# aurB, Aurora kinase B in Drosophila melanogaster

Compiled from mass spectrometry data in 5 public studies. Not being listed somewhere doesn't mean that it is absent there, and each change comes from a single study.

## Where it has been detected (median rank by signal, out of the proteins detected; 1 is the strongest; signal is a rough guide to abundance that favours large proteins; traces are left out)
- S2R+ cells — rank 2700 of 4200 (1 study)
- prepupa — rank 4400 of 6900 (1 study)

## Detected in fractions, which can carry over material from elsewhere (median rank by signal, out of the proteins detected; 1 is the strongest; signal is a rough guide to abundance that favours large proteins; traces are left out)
- embryo, nucleus — rank 370 of 3600 (1 study)
- Kc167 cells, nucleus — rank 670 of 3600 (1 study)
- L2-4 cells, final pellet — rank 690 of 3300 (1 study)